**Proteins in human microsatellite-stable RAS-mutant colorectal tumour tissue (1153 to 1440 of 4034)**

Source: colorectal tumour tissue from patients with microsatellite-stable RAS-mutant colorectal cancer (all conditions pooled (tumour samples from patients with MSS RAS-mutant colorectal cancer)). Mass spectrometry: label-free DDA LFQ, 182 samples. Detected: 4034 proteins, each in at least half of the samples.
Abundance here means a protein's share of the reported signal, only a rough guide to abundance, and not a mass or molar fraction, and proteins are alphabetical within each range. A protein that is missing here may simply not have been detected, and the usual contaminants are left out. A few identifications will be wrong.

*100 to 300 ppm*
  ABHD10 – Palmitoyl-protein thioesterase ABHD10, mitochondrial [Q9NUJ1]
  ACAA1 – 3-ketoacyl-CoA thiolase, peroxisomal [P09110]
  AKR1B1 – Aldo-keto reductase family 1 member B1 [P15121]
  ATP5F1D – ATP synthase F(1) complex subunit delta, mitochondrial [P30049]
  COL1A1 – Collagen alpha-1(I) chain [P02452]
  COPS7B – COP9 signalosome complex subunit 7b [Q9H9Q2]
  DARS2 – Aspartate--tRNA ligase, mitochondrial [Q6PI48]
  ELANE – Neutrophil elastase [P08246]
  GUSB – Beta-glucuronidase [P08236]
  HMGCL – Hydroxymethylglutaryl-CoA lyase, mitochondrial [P35914]
  HTATIP2 – Protein HTATIP2 [Q9BUP3]
  PCBD1 – Pterin-4-alpha-carbinolamine dehydratase [P61457]
  PDCD5 – Programmed cell death protein 5 [O14737]
  PHGDH – D-3-phosphoglycerate dehydrogenase [O43175]
  SARNP – SAP domain-containing ribonucleoprotein [P82979]
  SNX1 – Sorting nexin-1 [Q13596]
  TMED7 – Transmembrane emp24 domain-containing protein 7 [Q9Y3B3]
  TMEM43 – Transmembrane protein 43 [Q9BTV4]
  TMOD3 – Tropomodulin-3 [Q9NYL9]

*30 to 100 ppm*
  ABCD3 – ATP-binding cassette sub-family D member 3 [P28288]
  ABCF1 – ATP-binding cassette sub-family F member 1 [Q8NE71]
  ACBD3 – Golgi resident protein GCP60 [Q9H3P7]
  ACOT1 – Acyl-coenzyme A thioesterase 1 [Q86TX2]
  ACOT7 – Cytosolic acyl coenzyme A thioester hydrolase [O00154]
  ACOX1 – Peroxisomal acyl-coenzyme A oxidase 1 [Q15067]
  ACSS1 – Acetyl-coenzyme A synthetase 2-like, mitochondrial [Q9NUB1]
  ACTL6A – Actin-like protein 6A [O96019]
  ACY1 – Aminoacylase-1 [Q03154]
  ADD1 – Alpha-adducin [P35611]
  ADD3 – Gamma-adducin [Q9UEY8]
  AFG3L2 – Mitochondrial inner membrane m-AAA protease component AFG3L2 [Q9Y4W6]
  AGPS – Alkyldihydroxyacetonephosphate synthase, peroxisomal [O00116]
  ALAD – Delta-aminolevulinic acid dehydratase [P13716]
  ALDH4A1 – Delta-1-pyrroline-5-carboxylate dehydrogenase, mitochondrial [P30038]
  AOC3 – Amine oxidase [copper-containing] 3 [Q16853]
  AP2M1 – AP-2 complex subunit mu [Q96CW1]
  AP3B1 – AP-3 complex subunit beta-1 [O00203]
  APOE – Apolipoprotein E [P02649]
  ARL8B – ADP-ribosylation factor-like protein 8B [Q9NVJ2]
  ARPC1A – Actin-related protein 2/3 complex subunit 1A [Q92747]
  ARSD – Arylsulfatase D [P51689]
  ASPH – Aspartyl/asparaginyl beta-hydroxylase [Q12797]
  ATL3 – Atlastin-3 [Q6DD88]
  BCAT2 – Branched-chain-amino-acid aminotransferase, mitochondrial [O15382]
  BLVRA – Biliverdin reductase A [P53004]
  BOLA2 – BolA-like protein 2 [Q9H3K6]
  BZW1 – eIF5-mimic protein 2 [Q7L1Q6]
  C11orf54 – Ester hydrolase C11orf54 [Q9H0W9]
  CAB39 – Calcium-binding protein 39 [Q9Y376]
  CAMK2D – Calcium/calmodulin-dependent protein kinase type II subunit delta [Q13557]
  CARHSP1 – Calcium-regulated heat-stable protein 1 [Q9Y2V2]
  CASK – Peripheral plasma membrane protein CASK [O14936]
  CASP1 – Caspase-1 [P29466]
  CD59 – CD59 glycoprotein [P13987]
  CD63 – CD63 antigen [P08962]
  CDV3 – Protein CDV3 homolog [Q9UKY7]
  CHCHD3 – MICOS complex subunit MIC19 [Q9NX63]
  CHD4 – Chromodomain-helicase-DNA-binding protein 4 [Q14839]
  CHDH – Choline dehydrogenase, mitochondrial [Q8NE62]
  CHMP4B – Charged multivesicular body protein 4b [Q9H444]
  CISD1 – CDGSH iron-sulfur domain-containing protein 1 [Q9NZ45]
  CKAP5 – Cytoskeleton-associated protein 5 [Q14008]
  CLC – Galectin-10 [Q05315]
  CLTA – Clathrin light chain A [P09496]
  CMBL – Carboxymethylenebutenolidase homolog [Q96DG6]
  COL1A2 – Collagen alpha-2(I) chain [P08123]
  COLGALT1 – Procollagen galactosyltransferase 1 [Q8NBJ5]
  COMP – Cartilage oligomeric matrix protein [P49747]
  COPS2 – COP9 signalosome complex subunit 2 [P61201]
  COPS4 – COP9 signalosome complex subunit 4 [Q9BT78]
  COPZ1 – Coatomer subunit zeta-1 [P61923]
  COX6A1 – Cytochrome c oxidase subunit 6A1, mitochondrial [P12074]
  CPPED1 – Serine/threonine-protein phosphatase CPPED1 [Q9BRF8]
  CRYL1 – Lambda-crystallin homolog [Q9Y2S2]
  CTBP2 – C-terminal-binding protein 2 [P56545]
  CTSA – Lysosomal protective protein [P10619]
  CTSC – Dipeptidyl peptidase 1 [P53634]
  CUL3 – Cullin-3 [Q13618]
  DAD1 – Dolichyl-diphosphooligosaccharide--protein glycosyltransferase subunit DAD1 [P61803]
  DCN – Decorin [P07585]
  DCTPP1 – dCTP pyrophosphatase 1 [Q9H773]
  DDT/DDTL – D-dopachrome decarboxylase [P30046]
  DES – Desmin [P17661]
  DIABLO – Diablo IAP-binding mitochondrial protein [Q9NR28]
  DKC1 – H/ACA ribonucleoprotein complex subunit DKC1 [O60832]
  DNAJA2 – DnaJ homolog subfamily A member 2 [O60884]
  DNAJB11 – DnaJ homolog subfamily B member 11 [Q9UBS4]
  DNAJC3 – DnaJ homolog subfamily C member 3 [Q13217]
  DNPH1 – 5-hydroxymethyl-dUMP N-hydrolase [O43598]
  DSG2 – Desmoglein-2 [Q14126]
  DSP – Desmoplakin [P15924]
  DYNC1I2 – Cytoplasmic dynein 1 intermediate chain 2 [Q13409]
  DYNLL1 – Dynein light chain 1, cytoplasmic [P63167]
  DYNLRB1/DYNLRB2 – Dynein light chain roadblock-type 1 [Q9NP97]
  ECHDC1 – Ethylmalonyl-CoA decarboxylase [Q9NTX5]
  EIF1AX – Eukaryotic translation initiation factor 1A, X-chromosomal [P47813]
  EIF3J – Eukaryotic translation initiation factor 3 subunit J [O75822]
  EIF5 – Eukaryotic translation initiation factor 5 [P55010]
  ELOC – Elongin-C [Q15369]
  EMILIN1 – EMILIN-1 [Q9Y6C2]
  ERGIC1 – Endoplasmic reticulum-Golgi intermediate compartment protein 1 [Q969X5]
  ERMP1 – Endoplasmic reticulum metallopeptidase 1 [Q7Z2K6]
  EXOC4 – Exocyst complex component 4 [Q96A65]
  F13A1 – Coagulation factor XIII A chain [P00488]
  FAHD1 – Oxaloacetate tautomerase FAHD1, mitochondrial [Q6P587]
  FAM162A – Protein FAM162A [Q96A26]
  FASTKD2 – FAST kinase domain-containing protein 2, mitochondrial [Q9NYY8]
  FBLN5 – Fibulin-5 [Q9UBX5]
  FEN1 – Flap endonuclease 1 [P39748]
  FERMT3 – Fermitin family homolog 3 [Q86UX7]
  FHL1 – Four and a half LIM domains protein 1 [Q13642]
  FHL2 – Four and a half LIM domains protein 2 [Q14192]
  FIS1 – Mitochondrial fission 1 protein [Q9Y3D6]
  FKBP9 – Peptidyl-prolyl cis-trans isomerase FKBP9 [O95302]
  GALNT4 – Polypeptide N-acetylgalactosaminyltransferase 4 [Q8N4A0]
  GCA – Grancalcin [P28676]
  GET3 – ATPase GET3 [O43681]
  GFM1 – Elongation factor G, mitochondrial [Q96RP9]
  GMPPB – Mannose-1-phosphate guanylyltransferase catalytic subunit beta [Q9Y5P6]
  GNAS – Guanine nucleotide-binding protein G(s) subunit alpha isoforms short [P63092]
  GNG12 – Guanine nucleotide-binding protein G(I)/G(S)/G(O) subunit gamma-12 [Q9UBI6]
  GORASP2 – Golgi reassembly-stacking protein 2 [Q9H8Y8]
  GRPEL1 – GrpE protein homolog 1, mitochondrial [Q9HAV7]
  H1-10 – Histone H1.10 [Q92522]
  H2BC21/H2BC3/H2BC17/… – Histone H2B type 2-E [Q16778]
  HACD3 – Very-long-chain (3R)-3-hydroxyacyl-CoA dehydratase 3 [Q9P035]
  HCCS – Holocytochrome c-type synthase [P53701]
  HCFC1 – Host cell factor 1 [P51610]
  HM13 – Signal peptide peptidase [Q8TCT9]
  HMOX2 – Heme oxygenase 2 [P30519]
  HNRNPH2 – Heterogeneous nuclear ribonucleoprotein H2 [P55795]
  HSD17B11 – Estradiol 17-beta-dehydrogenase 11 [Q8NBQ5]
  HSPA2 – Heat shock-related 70 kDa protein 2 [P54652]
  IDH3B – Isocitrate dehydrogenase [NAD] subunit beta, mitochondrial [O43837]
  IGHV3-74 – Immunoglobulin heavy variable 3-74 [A0A0B4J1X5]
  IGKV2-28/IGKV2D-28 – Immunoglobulin kappa variable 2-28 [A0A075B6P5]
  IGKV3-20 – Immunoglobulin kappa variable 3-20 [P01619]
  INF2 – Inverted formin-2 [Q27J81]
  ITGA1 – Integrin alpha-1 [P56199]
  IVD – Isovaleryl-CoA dehydrogenase, mitochondrial [P26440]
  JCHAIN – Immunoglobulin J chain [P01591]
  LAD1 – Ladinin-1 [O00515]
  LAMP2 – Lysosome-associated membrane glycoprotein 2 [P13473]
  LBR – Delta(14)-sterol reductase LBR [Q14739]
  LGALS9 – Galectin-9 [O00182]
  LMO7 – LIM domain only protein 7 [Q8WWI1]
  LRRFIP2 – Leucine-rich repeat flightless-interacting protein 2 [Q9Y608]
  MAPK3 – Mitogen-activated protein kinase 3 [P27361]
  MCCC1 – Methylcrotonoyl-CoA carboxylase subunit alpha, mitochondrial [Q96RQ3]
  MCM2 – DNA replication licensing factor MCM2 [P49736]
  MCM3 – DNA replication licensing factor MCM3 [P25205]
  MCM4 – DNA replication licensing factor MCM4 [P33991]
  MCM5 – DNA replication licensing factor MCM5 [P33992]
  MCM6 – DNA replication licensing factor MCM6 [Q14566]
  METAP1 – Methionine aminopeptidase 1 [P53582]
  MNDA – Myeloid cell nuclear differentiation antigen [P41218]
  MYL1 – Myosin light chain 1/3, skeletal muscle isoform [P05976]
  MYO1E – Unconventional myosin-Ie [Q12965]
  NAA15 – N-alpha-acetyltransferase 15, NatA auxiliary subunit [Q9BXJ9]
  NAPRT – Nicotinate phosphoribosyltransferase [Q6XQN6]
  NCKAP1 – Nck-associated protein 1 [Q9Y2A7]
  NCLN – BOS complex subunit NCLN [Q969V3]
  NDUFA10 – NADH dehydrogenase [ubiquinone] 1 alpha subcomplex subunit 10, mitochondrial [O95299]
  NDUFA13 – NADH dehydrogenase [ubiquinone] 1 alpha subcomplex subunit 13 [Q9P0J0]
  NDUFA5 – NADH dehydrogenase [ubiquinone] 1 alpha subcomplex subunit 5 [Q16718]
  NDUFB10 – NADH dehydrogenase [ubiquinone] 1 beta subcomplex subunit 10 [O96000]
  NHERF1 – Na(+)/H(+) exchange regulatory cofactor NHE-RF1 [O14745]
  NIPSNAP3A – Protein NipSnap homolog 3A [Q9UFN0]
  NNMT – Nicotinamide N-methyltransferase [P40261]
  NOP56 – Nucleolar protein 56 [O00567]
  NPC2 – NPC intracellular cholesterol transporter 2 [P61916]
  NSDHL – Sterol-4-alpha-carboxylate 3-dehydrogenase, decarboxylating [Q15738]
  NSFL1C – NSFL1 cofactor p47 [Q9UNZ2]
  NUTF2 – Nuclear transport factor 2 [P61970]
  OSBP – Oxysterol-binding protein 1 [P22059]
  OXCT1 – Succinyl-CoA:3-ketoacid coenzyme A transferase 1, mitochondrial [P55809]
  OXSR1 – Serine/threonine-protein kinase OSR1 [O95747]
  P4HA1 – Prolyl 4-hydroxylase subunit alpha-1 [P13674]
  PADI2 – Protein-arginine deiminase type-2 [Q9Y2J8]
  PAFAH1B2 – Platelet-activating factor acetylhydrolase IB subunit alpha2 [P68402]
  PAFAH1B3 – Platelet-activating factor acetylhydrolase IB subunit alpha1 [Q15102]
  PDAP1 – 28 kDa heat- and acid-stable phosphoprotein [Q13442]
  PDLIM7 – PDZ and LIM domain protein 7 [Q9NR12]
  PGRMC2 – Membrane-associated progesterone receptor component 2 [O15173]
  PHPT1 – 14 kDa phosphohistidine phosphatase [Q9NRX4]
  PLAA – Phospholipase A-2-activating protein [Q9Y263]
  PLBD1 – Phospholipase B-like 1 [Q6P4A8]
  PLP2 – Proteolipid protein 2 [Q04941]
  PML – Protein PML [P29590]
  PMPCB – Mitochondrial-processing peptidase subunit beta [O75439]
  PNPT1 – Polyribonucleotide nucleotidyltransferase 1, mitochondrial [Q8TCS8]
  POR – NADPH--cytochrome P450 reductase [P16435]
  PPIF – Peptidyl-prolyl cis-trans isomerase F, mitochondrial [P30405]
  PPM1G – Protein phosphatase 1G [O15355]
  PPP1CB – Serine/threonine-protein phosphatase PP1-beta catalytic subunit [P62140]
  PPP1R12A – Protein phosphatase 1 regulatory subunit 12A [O14974]
  PPP1R1B – Protein phosphatase 1 regulatory subunit 1B [Q9UD71]
  PPP2R2A – Serine/threonine-protein phosphatase 2A 55 kDa regulatory subunit B alpha isoform [P63151]
  PPT1 – Palmitoyl-protein thioesterase 1 [P50897]
  PSMB9 – Proteasome subunit beta type-9 [P28065]
  PSMD14 – 26S proteasome non-ATPase regulatory subunit 14 [O00487]
  PSMD4 – 26S proteasome non-ATPase regulatory subunit 4 [P55036]
  PSME3 – Proteasome activator complex subunit 3 [P61289]
  PTPA – Serine/threonine-protein phosphatase 2A activator [Q15257]
  PTPN1 – Tyrosine-protein phosphatase non-receptor type 1 [P18031]
  PYCARD – Apoptosis-associated speck-like protein containing a CARD [Q9ULZ3]
  PYCR1 – Pyrroline-5-carboxylate reductase 1, mitochondrial [P32322]
  PYGL – Glycogen phosphorylase, liver form [P06737]
  QDPR – Dihydropteridine reductase [P09417]
  RAD50 – DNA repair protein RAD50 [Q92878]
  RANGAP1 – Ran GTPase-activating protein 1 [P46060]
  RBM14 – RNA-binding protein 14 [Q96PK6]
  RBM39 – RNA-binding protein 39 [Q14498]
  RCC1 – Regulator of chromosome condensation [P18754]
  RNASET2 – Ribonuclease T2 [O00584]
  RO60 – RNA-binding protein RO60 [P10155]
  ROCK2 – Rho-associated protein kinase 2 [O75116]
  RPA1 – Replication protein A 70 kDa DNA-binding subunit [P27694]
  RPL34 – Large ribosomal subunit protein eL34 [P49207]
  RPL36AL – Ribosomal protein eL42-like [Q969Q0]
  RPL37A – Large ribosomal subunit protein eL43 [P61513]
  RPLP1 – Large ribosomal subunit protein P1 [P05386]
  RPRD1B – Regulation of nuclear pre-mRNA domain-containing protein 1B [Q9NQG5]
  RPS26/RPS26P11 – Small ribosomal subunit protein eS26 [P62854]
  RPS29 – Small ribosomal subunit protein uS14 [P62273]
  S100A13 – Protein S100-A13 [Q99584]
  SAMM50 – Sorting and assembly machinery component 50 homolog [Q9Y512]
  SAR1A – Small COPII coat GTPase SAR1A [Q9NR31]
  SART1 – U4/U6.U5 tri-snRNP-associated protein 1 [O43290]
  SART3 – Spliceosome associated factor 3, U4/U6 recycling protein [Q15020]
  SCFD1 – Sec1 family domain-containing protein 1 [Q8WVM8]
  SEC23IP – SEC23-interacting protein [Q9Y6Y8]
  SEC61B – Protein transport protein Sec61 subunit beta [P60468]
  SERPINB9 – Serpin B9 [P50453]
  SF1 – Splicing factor 1 [Q15637]
  SKP1 – S-phase kinase-associated protein 1 [P63208]
  SLC2A1 – Solute carrier family 2, facilitated glucose transporter member 1 [P11166]
  SMARCA5 – SWI/SNF-related matrix-associated actin-dependent regulator of chromatin subfamily A member 5 [O60264]
  SMC1A – Structural maintenance of chromosomes protein 1A [Q14683]
  SMC3 – Structural maintenance of chromosomes protein 3 [Q9UQE7]
  SNRPN/SNRPB – Small nuclear ribonucleoprotein-associated protein N [P63162]
  SNU13 – NHP2-like protein 1 [P55769]
  SNX3 – Sorting nexin-3 [O60493]
  SNX5 – Sorting nexin-5 [Q9Y5X3]
  SNX6 – Sorting nexin-6 [Q9UNH7]
  SPCS1 – Signal peptidase complex subunit 1 [Q9Y6A9]
  SPCS3 – Signal peptidase complex subunit 3 [P61009]
  SRC – Proto-oncogene tyrosine-protein kinase Src [P12931]
  SRM – Spermidine synthase [P19623]
  SRP54 – Signal recognition particle subunit SRP54 [P61011]
  SRP68 – Signal recognition particle subunit SRP68 [Q9UHB9]
  SRPRB – Signal recognition particle receptor subunit beta [Q9Y5M8]
  SRRM2 – Serine/arginine repetitive matrix protein 2 [Q9UQ35]
  SSRP1 – FACT complex subunit SSRP1 [Q08945]
  STK24 – Serine/threonine-protein kinase 24 [Q9Y6E0]
  STOM – Stomatin [P27105]
  STX7 – Syntaxin-7 [O15400]
  SUMF2 – Inactive C-alpha-formylglycine-generating enzyme 2 [Q8NBJ7]
  TCEA1 – Transcription elongation factor A protein 1 [P23193]
  TCERG1 – Transcription elongation regulator 1 [O14776]
  TFG – Protein TFG [Q92734]
  TGM2 – Protein-glutamine gamma-glutamyltransferase 2 [P21980]
  THRAP3 – Thyroid hormone receptor-associated protein 3 [Q9Y2W1]
  TIAL1 – Nucleolysin TIAR [Q01085]
  TIMM13 – Mitochondrial import inner membrane translocase subunit Tim13 [Q9Y5L4]
  TIMM50 – Mitochondrial import inner membrane translocase subunit TIM50 [Q3ZCQ8]
  TJP2 – Tight junction protein 2 [Q9UDY2]
  TM9SF4 – Transmembrane 9 superfamily member 4 [Q92544]
  TMED2 – Transmembrane emp24 domain-containing protein 2 [Q15363]
  TMEM109 – Voltage-gated monoatomic cation channel TMEM109 [Q9BVC6]
  TMT1A – Thiol S-methyltransferase TMT1A [Q9H8H3]
  TNS1 – Tensin-1 [Q9HBL0]
  TOMM22 – Mitochondrial import receptor subunit TOM22 homolog [Q9NS69]
  TOP2B – DNA topoisomerase 2-beta [Q02880]
  TOR1AIP1 – Torsin-1A-interacting protein 1 [Q5JTV8]
  TRMT10C – tRNA methyltransferase 10 homolog C [Q7L0Y3]
  TSFM – Elongation factor Ts, mitochondrial [P43897]
  TTC38 – Tetratricopeptide repeat protein 38 [Q5R3I4]
  TTN – Titin [Q8WZ42]
  TXNDC12 – Thioredoxin domain-containing protein 12 [O95881]
  UBA2 – SUMO-activating enzyme subunit 2 [Q9UBT2]
  UBE2D3 – Ubiquitin-conjugating enzyme E2 D3 [P61077]
  UBE2K – Ubiquitin-conjugating enzyme E2 K [P61086]
  UBR4 – E3 ubiquitin-protein ligase UBR4 [Q5T4S7]
  UQCRQ – Cytochrome b-c1 complex subunit 8 [O14949]
  USP9X – Ubiquitin carboxyl-terminal hydrolase 9X [Q93008]
  VPS29 – Vacuolar protein sorting-associated protein 29 [Q9UBQ0]
  ZMPSTE24 – CAAX prenyl protease 1 homolog [O75844]